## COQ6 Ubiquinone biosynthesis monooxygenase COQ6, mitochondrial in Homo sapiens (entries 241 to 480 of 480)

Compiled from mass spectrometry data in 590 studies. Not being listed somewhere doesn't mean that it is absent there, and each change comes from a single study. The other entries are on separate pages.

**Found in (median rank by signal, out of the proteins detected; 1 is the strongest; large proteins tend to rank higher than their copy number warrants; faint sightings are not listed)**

- hippocampus; rank 3000 of 4700 (2 studies, 2700 to 3300)
- HCT116 cells; rank 3400 of 6100 (16 studies, middle half 3000 to 3700)
- CA1 region of hippocampus; rank 3200 of 5300 (1 study)
- organotypic epidermis; rank 3600 of 6700 (1 study)
- SW480 cells; rank 3800 of 7400 (6 studies, 75 to 6200)
- 1321N1 cells; rank 4600 of 11000 (1 study)
- SK-N-BE(2) cells; rank 3600 of 6600 (2 studies, 3400 to 3800)
- cultured cancer cells; rank 4000 of 8300 (1 study)
- lung adenocarcinoma cells; rank 3800 of 7100 (2 studies, 3500 to 4000)
- 2-cell embryo; rank 3500 of 6100 (1 study)
- Ramos cells; rank 3700 of 6700 (2 studies, 3300 to 4000)
- leukemic stem/progenitor cells; rank 4000 of 7800 (1 study)
- Mast97 cells; rank 4200 of 8700 (1 study)
- SK-OV-3 cells; rank 3100 of 4800 (1 study)
- RC-K8 cells; rank 4000 of 7800 (1 study)
- mobilized peripheral blood CD34+ cells; rank 4100 of 8300 (1 study)
- choroid plexus organoids; rank 3600 of 6300 (1 study)
- VL-17A cells; rank 3500 of 6100 (1 study)
- TEX cells; rank 3700 of 6800 (1 study)
- A549 cells (Homo sapiens with Influenza B virus); rank 3300 of 5300 (1 study)
- skin; rank 3100 of 4800 (1 study)
- LP-1 cells; rank 4100 of 8100 (1 study)
- H1299 cells; rank 3900 of 7500 (2 studies, 3800 to 4100)
- MM.1S cells; rank 3600 of 6400 (4 studies, 1900 to 5600)
- iPSC-derived astrocytes; rank 3800 of 6800 (2 studies, 3600 to 3900)
- ME-1 cells; rank 3500 of 5800 (1 study)
- microglia; rank 3900 of 7200 (1 study)
- prefrontal cortex; rank 4200 of 8500 (1 study)
- BT-474 cells; rank 4100 of 8000 (2 studies, 3100 to 5200)
- THP-1 macrophages; rank 3400 of 5500 (2 studies, 3300 to 3600)
- BLM cells; rank 4100 of 7700 (1 study)
- iPSC-derived microglia; rank 3800 of 6700 (2 studies, 3200 to 4400)
- A549 cells (Homo sapiens with Influenza A virus); rank 3900 of 7100 (4 studies, 1800 to 4500)
- OECM-1 cells; rank 3800 of 6700 (1 study)
- HEK293T cells (Homo sapiens with Severe acute respiratory syndrome coronavirus 2); rank 3400 of 5200 (1 study)
- enteroids; rank 3700 of 6300 (1 study)
- cerebral organoids; rank 4100 of 7500 (3 studies, 460 to 4900)
- A2780 cells; rank 4100 of 7600 (2 studies, 3400 to 4800)
- HCT-15 cells; rank 3400 of 5400 (1 study)
- iPSC-derived cardioids; rank 3200 of 4600 (1 study)
- pancreatic neuroendocrine neoplasm; rank 3900 of 7000 (1 study)
- KG-1a cells; rank 3600 of 6000 (1 study)
- coronary artery endothelial cells; rank 3300 of 4800 (1 study)
- ML-2 cells; rank 3600 of 5800 (1 study)
- A549 cells; rank 4100 of 7200 (19 studies, middle half 3100 to 4300)
- MDA-MB-231 cells; rank 4000 of 6800 (8 studies, middle half 3000 to 4700)
- Ewing sarcoma xenograft tumors (Homo sapiens with Mus musculus); rank 3600 of 5600 (1 study)
- A549 cells (Homo sapiens with Human adenovirus C serotype 5); rank 3600 of 5600 (1 study)
- liver metastasis; rank 4100 of 7000 (1 study)
- U-87 MG cells; rank 4300 of 7900 (2 studies, 4200 to 4400)
- skull; rank 3500 of 5100 (1 study)
- cortical organoids; rank 3600 of 5500 (2 studies, 3100 to 4100)
- fibroblasts; rank 4300 of 7600 (1 study)
- SH-SY5Y cells; rank 4400 of 8000 (10 studies, middle half 3800 to 5200)
- A549-hACE2 cells; rank 4000 of 6700 (1 study)
- metastatic pancreatic ductal adenocarcinoma tumor; rank 4200 of 7000 (1 study)
- Hs 578T cells; rank 3800 of 5800 (1 study)
- neurons; rank 3800 of 5800 (1 study)
- cancer cell lines; rank 4200 of 6900 (2 studies, 3700 to 4600)
- granulosa cells; rank 3800 of 5700 (1 study)
- RKO cells; rank 4300 of 7300 (2 studies, 4200 to 4300)
- Kasumi-1 cells; rank 3800 of 5900 (1 study)
- monocyte-derived macrophages; rank 3800 of 5800 (4 studies, 1000 to 4200)
- HAP1 cells; rank 4100 of 6700 (6 studies, 2000 to 4700)
- A549-hACE2 cells (Homo sapiens with Severe acute respiratory syndrome coronavirus 2); rank 4100 of 6700 (1 study)
- EBC-1 cells; rank 4200 of 7100 (1 study)
- MM6 cells; rank 3900 of 5900 (1 study)
- N/TERT-1 keratinocytes; rank 4200 of 6900 (1 study)
- double-positive cells; rank 3900 of 5800 (1 study)
- SK-MEL-147 cells; rank 4500 of 8000 (1 study)
- Panc-1 cells; rank 4500 of 7800 (3 studies, 810 to 4800)
- A549-ACE2 cells (Homo sapiens with Severe acute respiratory syndrome-related coronavirus); rank 3800 of 5700 (1 study)
- GAMG cells; rank 4400 of 7400 (1 study)
- EOL-1 cells; rank 3900 of 5900 (1 study)
- cultured breast cell line; rank 4300 of 6900 (1 study)
- HL-60 cells; rank 3900 of 5700 (1 study)
- H441 cells; rank 4500 of 7700 (2 studies, 4200 to 4800)
- DLD-1 cells; rank 4800 of 8900 (3 studies, 2800 to 5700)
- lung; rank 4500 of 7800 (2 studies, 3200 to 5900)
- SIG-M5 cells; rank 4000 of 5800 (1 study)
- testis; rank 3900 of 5700 (1 study)
- pancreatic tumor; rank 4700 of 8200 (2 studies, 4100 to 5300)
- synovial fibroblasts; rank 4000 of 6000 (1 study)
- A549-ACE2 cells (Homo sapiens with Severe acute respiratory syndrome coronavirus 2); rank 4000 of 6000 (2 studies, 3800 to 4300)
- induced pluripotent stem cells; rank 4600 of 7800 (8 studies, middle half 3900 to 4800)
- Mono-Mac-6 cells; rank 4000 of 6000 (1 study)
- SK-N-BE(2) cells (Homo sapiens with Human alphaherpesvirus 3); rank 3900 of 5600 (1 study)
- GSC456 glioblastoma stem cells; rank 4400 of 7000 (1 study)
- SET-2 cells; rank 4000 of 5900 (1 study)
- NB4 cells; rank 4100 of 6000 (1 study)
- A549-ACE2 cells; rank 4100 of 6000 (2 studies, 3900 to 4300)
- proximal tubular epithelial cells; rank 4200 of 6400 (1 study)
- SNU-C5 cells (Homo sapiens with Escherichia coli); rank 5100 of 9100 (1 study)
- KG-1 cells; rank 4100 of 6000 (1 study)
- SUM159PT cells; rank 4200 of 6400 (2 studies, 3600 to 4900)
- LS174T cells; rank 4100 of 6000 (1 study)
- SNU-C5 cells; rank 4800 of 8000 (1 study)
- iPSC-derived cardiac cells; rank 4500 of 6800 (1 study)
- midbrain organoids; rank 4300 of 6300 (1 study)
- DAOY cells; rank 4500 of 7000 (1 study)
- OPM-2 cells; rank 4900 of 8100 (1 study)
- embryoid bodies; rank 4600 of 7200 (1 study)
- breast; rank 4400 of 6600 (2 studies, 3700 to 5100)
- iPSC-derived retinal pigment epithelium; rank 4700 of 7600 (1 study)
- mesenchymal stem cells; rank 4800 of 7500 (1 study)
- HMy2.C1R cells; rank 4900 of 7700 (1 study)
- induced neurons; rank 4800 of 7600 (3 studies, 1700 to 5200)
- RCC4 cells; rank 4400 of 6300 (1 study)
- SEM cells; rank 5000 of 8100 (1 study)
- lymphoma cell lines; rank 5300 of 9100 (1 study)
- urothelial cells (Homo sapiens with BK polyomavirus); rank 4800 of 7500 (1 study)
- MCF7 and T47D cells; rank 4800 of 7400 (1 study)
- WM239A cells; rank 4800 of 7200 (1 study)
- liver sinusoidal endothelial cells; rank 4700 of 6800 (1 study)
- glioma stem cells; rank 5200 of 8500 (2 studies, 3600 to 6800)
- U937 cells; rank 4800 of 7300 (1 study)
- mesangial cells; rank 4700 of 6800 (1 study)
- sperm; rank 4700 of 6800 (2 studies, 3400 to 5900)
- 293T cells (Homo sapiens with Severe acute respiratory syndrome coronavirus 2); rank 5000 of 7600 (1 study)
- aortic endothelial cells; rank 5400 of 8600 (1 study)
- urothelial cells; rank 5000 of 7500 (1 study)
- 1BR3-hTERT cells; rank 5000 of 7400 (1 study)
- retinal pigment epithelium; rank 4900 of 7100 (1 study)
- liver endothelial cells; rank 5400 of 8400 (1 study)
- renal proximal tubular epithelial cells; rank 5100 of 7500 (1 study)
- HUVEC; rank 5400 of 8500 (1 study)
- placenta barrier model; rank 5000 of 7200 (1 study)
- 293T cells; rank 5100 of 7600 (1 study)
- HT-1080 cells; rank 5600 of 8900 (1 study)
- renal proximal tubular epithelial cells (Homo sapiens with BK polyomavirus); rank 5100 of 7500 (1 study)
- MD55A3 cells; rank 5200 of 7700 (1 study)
- HMC3 cells; rank 5400 of 8200 (1 study)
- Huh7 cells (Homo sapiens with Severe acute respiratory syndrome coronavirus 2); rank 5300 of 7600 (1 study)
- cardiac endothelial cells; rank 5600 of 8400 (1 study)
- NALM-6 cells; rank 5600 of 8100 (1 study)
- endothelial colony forming cells; rank 5700 of 8300 (1 study)
- lung endothelial cells; rank 5800 of 8500 (1 study)
- brain endothelial cells; rank 5900 of 8500 (1 study)
- head and neck squamous cell carcinoma tumor; rank 6400 of 9200 (1 study)

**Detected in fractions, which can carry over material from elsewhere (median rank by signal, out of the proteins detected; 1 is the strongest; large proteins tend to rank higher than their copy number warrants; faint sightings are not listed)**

- IMR-5 cells, plasma membrane; rank 130 of 4500 (1 study)
- Kelly cells, plasma membrane; rank 240 of 3400 (1 study)
- MDA-MB-231 cells, membranes; rank 270 of 4300 (1 study)
- HEK293 cells, nucleoplasm; rank 460 of 3400 (1 study)
- skeletal muscle, mitochondria-enriched fraction; rank 310 of 1100 (1 study)
- SHEP21N cells, membranes; rank 680 of 3200 (1 study)
- K562 cells, mitochondria; rank 750 of 3100 (1 study)
- HEK293T cells, mitochondria; rank 740 of 2800 (1 study)
- kidney organoids, extracellular matrix; rank 850 of 3500 (1 study)
- foreskin fibroblasts, nucleus; rank 960 of 4500 (1 study)
- HEK293 cells, mitochondria; rank 780 of 2900 (1 study)
- U2OS cells, mitochondria-enriched membranes; rank 1100 of 3900 (1 study)
- cerebral cortex, synaptoneurosomes; rank 1600 of 5400 (1 study)
- glioblastoma cells, mitochondria-associated membranes; rank 2000 of 7500 (1 study)

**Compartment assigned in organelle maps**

- mitochondrion; U2OS cells, Flp-In 293 cells, MRC-5 cells, fibroblasts, HEK293 cells, THP-1 cells, iNeurons, A549 cells

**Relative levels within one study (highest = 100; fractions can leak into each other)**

- MDA-MB-453 cells 100, HCC2157 cells 85, SUM185PE cells 83, HCC1599 cells 64, down to BT-549 cells 56
- CAL-33 cells 100, HEK293T cells 91, SK-N-AS cells 64, Jurkat cells 48
- MCF7 cells 100, A431 cells 76, SK-MEL-2 cells 66, LPS141 cells 42, down to SK-MEL-147 cells 27
- SNU-387 cells 100, PH5CH cells 88, PH5CM-LTb1 cells 83, Hep3B cells 75, down to PH5CH-LTm cells 1
- fractions of MDA-MB-231 cells: motile vesicles 100, blebbisomes 70, large extracellular vesicles 37, small extracellular vesicles 26

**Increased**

- PTGES3 CRISPRi knockdown vs control sgRNA — human 22Rv1 prostate cancer cells expressing CRISPRi — 2.1x (n=3)
- cortical organoids (IDMA medium) vs undifferentiated iPSCs — 10-week cortical organoids differentiated from human induced pluripotent stem cells vs human induced pluripotent stem cells (UCLiOO017-A-1 line) — 2.2x (n=3)
- cortical organoids (BrainPhys medium) vs undifferentiated iPSCs — 10-week cortical organoids differentiated from human induced pluripotent stem cells vs human induced pluripotent stem cells (UCLiOO017-A-1 line) — 1.7x (n=3)
- Torin vs DMSO — cultured human cells (FamB set) — 1.5x (n=4)
- conversion into adipocyte-like cells vs non-converted fibroblasts — normal human dermal fibroblasts cultured in vitro — 13x (n=6)
- 14 days of differentiation (PBS) vs undifferentiated — human neural stem cells differentiated in culture for 14 days vs human neural stem cells in culture — 1.8x (n=3)
- rosiglitazone vs solvent control — adipocytes differentiated in culture from stromal vascular fraction cells of human subcutaneous adipose tissue — 10x (n=7)
- STIL vs FOXJ1-negative epithelium — laser-microdissected epithelial cells from human fallopian tube lesions and high-grade serous carcinoma — 2x (n=8)
- YRDC knockdown vs control knockdown, both in high threonine medium — human GSC456 glioblastoma stem cells — 1.5x (n=4)
- AOX expression in COX6B1 knockout vs COX6B1 knockout — human HEK293 cells — 1.5x (n=3)
- venetoclax-azacitidine resistant subline vs parental — human HL-60 acute myeloid leukemia cells — 1.8x (n=4)
- narciclasine (24 h) vs DMSO — human HMC3 microglial cells — 1.5x (n=3)
- Torin2 (24 h) vs DMSO — human HMC3 microglial cells — 1.9x (n=3)
- RSL3 vs vehicle (DMSO) — human HT-1080 fibrosarcoma cells — 1.3x (n=3)
- PHD2 and GSTP1 double knockout vs control — human HT29 colorectal cancer cells — 1.9x (n=3)
- Ngn2-induced neurons (18 days) vs hiPSCs — human hiPSC-derived Ngn2-induced neurons vs human hiPSCs — 2.8x (n=2)
- day 8 vs day 0 of neuronal differentiation — H9 human embryonic stem cells differentiating into induced neurons by NGN2 induction — 1.6x (n=2)
- day 10 vs day 0 of neuronal differentiation — H9 human embryonic stem cells differentiating into induced neurons by NGN2 induction — 1.6x (n=2)
- day 12 vs day 0 of neuronal differentiation — H9 human embryonic stem cells differentiating into induced neurons by NGN2 induction — 1.4x (n=2)
- iPSC 201B7 vs parental dermal fibroblasts — human induced pluripotent stem cells 201B7 vs human dermal fibroblasts HDF1388 in culture — 1.6x (n=3)
- day 60 vs day 5 of maturation, wild type — human iPSC-derived cardiomyocytes — 9.8x (n=3)
- day 60 vs day 5 of maturation, cTnC D65A mutant — human iPSC-derived cardiomyocytes — 3.8x (n=3)
- day 3 of neuronal differentiation vs undifferentiated iPSCs — human KOLF2.1J iPSCs differentiated into neurons in culture — 1.6x (n=5)
- day 7 of neuronal differentiation vs undifferentiated iPSCs — human KOLF2.1J iPSCs differentiated into neurons in culture — 2.5x (n=5)
- day 10 of neuronal differentiation vs undifferentiated iPSCs — human KOLF2.1J iPSCs differentiated into neurons in culture — 2x (n=5)
- day 14 of neuronal differentiation vs undifferentiated iPSCs — human KOLF2.1J iPSCs differentiated into neurons in culture — 1.9x (n=5); this study has 2 more such comparisons
- CTL019 CAR-T cells (3 days) vs no CAR-T cells, non-targeting control — human JeKo-1 mantle cell lymphoma cells with CRISPR activation — 1.7x (n=3)
- PMA vs untreated, in SNORD91A-inactivated cells — human K562 cells with SNORD91A gene inactivated — 1.7x (n=4)
- imatinib-resistant ImR vs parental K562, both drug-free — human K562 chronic myeloid leukemia cells and their imatinib-resistant derivative ImR — 1.3x (n=4)
- hepatocellular carcinoma vs intrahepatic cholangiocarcinoma on normal liver — fresh-frozen tumour tissue from patients with liver or bile duct cancers — 4x (n=6)
- STARD7 shRNA knockdown vs control shRNA — human MCF7 breast cancer cells — 1.6x (n=3)
- E14 (1 µM, 18 h) vs DMSO — human MM.1S multiple myeloma cells — 1.7x (n=4)
- IGF1 supplementation vs none, day 9 of differentiation — primary human myotubes differentiated in culture from skeletal muscle myoblasts in serum-free medium — 3.2x (n=4)
- IGF1 supplementation vs none, day 10 of differentiation — primary human myotubes differentiated in culture from skeletal muscle myoblasts in serum-free medium — 3x (n=4)
- day 59 duct-like organoids vs day 13 pancreatic progenitors — pancreatic cells differentiated in vitro from human embryonic stem cell line HUES8 — 1.7x (n=3)
- 500 nM brequinar (7 days) vs DMSO — human PaTu-8902 pancreatic cancer cells — 1.4x (n=3)
- 5 uM brequinar (7 days) vs DMSO — human PaTu-8902 pancreatic cancer cells — 1.4x (n=3)
- 5 uM brequinar (24 h) vs DMSO — human PaTu-8988T pancreatic cancer cells — 1.3x (n=3)
- day 18 vs day 0 of neuronal induction, 2D culture — human ReNcell neural stem cells differentiated into neurons — 1.9x (n=2)
- cMyc transformation vs hTERT/SV40 immortalized cells — human TIG-3 diploid fibroblast lines — 3.4x (n=4)
- TBXT-inhibiting DARPin D4 vs control DARPin E3_5, both with IGFBP3 knockout — human UM-Chor1 chordoma cells expressing Cas9 — 1.5x (n=3)
- TA shRNA knockdown vs no knockdown, both with doxycycline for 9 days — human WaGa Merkel cell carcinoma cells — 1.6x (n=3)

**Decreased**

- PeS-9 (4 µM, 48 h) vs DMSO vehicle — human 22Rv1 prostate cancer cells — 1.8x (n=3)
- EBV infection (2 days) vs uninfected — primary B cells isolated from human peripheral blood and cultured — 1.5x (n=3)
- STBD1 siRNA knockdown vs control siRNA — human clear cell renal cell carcinoma (ccRCC) cell line cells — 2.1x (n=3)
- colorectal cancer vs adenoma — colorectal carcinoma tissue vs colorectal adenoma tissue — 2x (n=30)
- colorectal adenocarcinoma vs matched benign colonic mucosa — colorectal adenocarcinoma tissue of colorectal cancer patients vs colonic mucosa of colorectal cancer patients — 1.8x (n=15)
- neoplastic parenchyma vs histologically healthy acinar parenchyma — microdissected parenchymal regions of pancreas from pancreatic ductal adenocarcinoma patients — 2.4x (n=9)
- 5 µM FRB44 vs untreated — patient-derived GNS166 glioma stem cells cultured as adherent neural stem cell cultures — 1.6x (n=4)
- indisulam (24 h) vs DMSO — human HCT116 cells — 1.6x (n=6)
- Barth syndrome vs non-failing donors — left ventricular heart tissue of humans — 2.5x (n=13)
- COX6B1 knockout vs wild type — human HEK293 cells — 3.3x (n=3)
- ATP5F1B knockout vs wild type — human HEK293 cells — 2.8x (n=3)
- chronic heat stress 39 °C for 4 days vs 37 °C, wild type — human HEK293T cells — 1.5x (n=3)
- CD44 siRNA knockdown vs control — human Hs578T breast cancer cells — 1.4x (n=3)
- elesclomol with CuCl2 vs vehicle (DMSO) — human HT-1080 fibrosarcoma cells — 1.3x (n=3)
- 25 µM mitragynine (24 h) vs DMSO vehicle — human HT-29 colorectal adenocarcinoma cells — 1.8x (n=5)
- 50 µM mitragynine (24 h) vs DMSO vehicle — human HT-29 colorectal adenocarcinoma cells — 1.9x (n=5)
- passage 0 vs day 17 of differentiation — human induced pluripotent stem cells differentiated into keratinocytes in culture — 1.6x (n=5)
- hepatocellular carcinoma tumor vs adjacent non-tumor tissue — liver tissue from patients with hepatocellular carcinoma — 2.3x (n=124)
- hepatocellular carcinoma tumor vs matched adjacent non-tumor tissue — liver tissue of hepatocellular carcinoma patients — 2.3x (n=8)
- lymphocyte-rich hepatocellular carcinoma vs adjacent normal tissue — formalin-fixed paraffin-embedded liver tissue from patients with hepatocellular carcinoma — 1.7x (n=13)
- LNCaP prostate cancer cells vs benign RWPE-1 cells, both in MEM — human LNCaP prostate cancer cells vs human RWPE-1 benign prostate epithelial cells — 3.2x (n=3)
- FGF2 (24 h) vs control — human MCF-7 breast cancer cells — 1.8x (n=3)
- FGF4 (24 h) vs control — human MCF-7 breast cancer cells — 1.6x (n=3)
- PLXNB2 siRNA knockdown vs control siRNA, both as clusters — human MDA-MB-231 breast cancer cells — 1.8x (n=3)
- JWJ-01-306 (5 days) vs DMSO — human pancreatic ductal adenocarcinoma cells — 1.7x (n=3)
- sotorasib plus JWJ-01-306 vs sotorasib alone (5 days) — human pancreatic ductal adenocarcinoma cells — 1.9x (n=3)
- PC3 prostate cancer cells vs benign RWPE-1 cells, both in MEM — human PC3 prostate cancer cells vs human RWPE-1 benign prostate epithelial cells — 3.5x (n=3)
- differentiated vs undifferentiated, wild type — human SH-SY5Y neuroblastoma cells — 2.2x (n=3)
- IFN-γ (24 h) vs untreated control at 24 h — human U-2 OS osteosarcoma cells — 2.2x (n=3)

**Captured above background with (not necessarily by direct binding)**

- HA-SARS-CoV-2 NSP3 macrodomain pull-down vs control pull-down — anti-HA pull-downs from human A549 cells expressing HA-tagged viral proteins — quantified only in SARS2 NSP3 macro (n=4)
- NDUFA9 pull-down vs mitochondrial-targeted control, empty vector, DMSO — streptavidin pull-downs of mitochondrial fractions from human cultured cells expressing TurboID (BF) fusions — 3.3x (n=3)
- anti-SSBP1 antibody vs control IgG — antibody-guided proximity-labeling pull-downs from human HEK293T cells — quantified only in SSBP1 antibody (n=3)

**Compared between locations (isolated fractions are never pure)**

- primary adipocytes vs stromal vascular fraction — Homo sapiens — 1.7x higher (n=7)
- density fraction 7 (mitochondria-enriched EVs) vs fraction 4 (endo-lysosomal-enriched EVs) — extracellular vesicles isolated by density gradient from postmortem brain tissue of individuals with Alzheimer's disease — 3.3x higher (n=8)
- nucleus vs cytoplasm in mock-infected cells — Homo sapiens cultured cells — 140x higher (n=4)
- hepatic stellate cells vs hepatocytes — Homo sapiens — 34x lower (n=3)
- liver sinusoidal endothelial cells vs hepatocytes — Homo sapiens — 28x lower (n=3)
- MoVes vs small EVs — extracellular vesicles from human MDA-MB-231 breast cancer cells — 4.1x higher (n=3)
- nucleus vs cytosol — human neural stem cells — 3x lower (n=4)